== Homo sapiens EIF3S9 Eukaryotic translation initiation factor 3 subunit B ==

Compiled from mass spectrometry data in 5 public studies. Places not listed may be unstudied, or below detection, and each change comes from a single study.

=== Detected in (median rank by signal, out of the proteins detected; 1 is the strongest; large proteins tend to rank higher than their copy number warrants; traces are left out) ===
gingival fibroblasts (Homo sapiens with Human alphaherpesvirus 1) [no. 560 of 5200 (1 study)]
coronary artery smooth muscle cells [no. 710 of 3600 (2 studies, 620 to 800)]

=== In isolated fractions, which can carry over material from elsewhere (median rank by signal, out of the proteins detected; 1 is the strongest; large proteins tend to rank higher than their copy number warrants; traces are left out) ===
Man-13 embryonic stem cells, culture medium [no. 540 of 2300 (1 study)]

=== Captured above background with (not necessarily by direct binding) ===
chromatin immunoprecipitates from doxycycline-induced human H9-TCF7L1 embryonic stem cells; anti-FLAG (FLAG-TCF7L1) pull-down vs IgG control: 5.6x (n=3)